Bos taurus TBL3 – Transducin beta-like protein 3

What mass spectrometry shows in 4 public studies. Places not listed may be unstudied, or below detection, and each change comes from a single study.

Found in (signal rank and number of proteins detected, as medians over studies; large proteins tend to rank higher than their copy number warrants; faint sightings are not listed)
MDBK cells [#1100 of 3100 (1 study)]
MDBK cells (Bos taurus with Caprine alphaherpesvirus 1) [#1200 of 3100 (1 study)]
granulosa cells [#2100 of 4100 (1 study)]
blastocyst [#1600 of 2300 (1 study)]
myoblasts [#2300 of 4800 (1 study)]

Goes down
primary bovine myoblast lines derived from skeletal muscle and expanded in culture; conventional differentiation medium vs undifferentiated myoblasts in myoblast medium: 2x (n=2)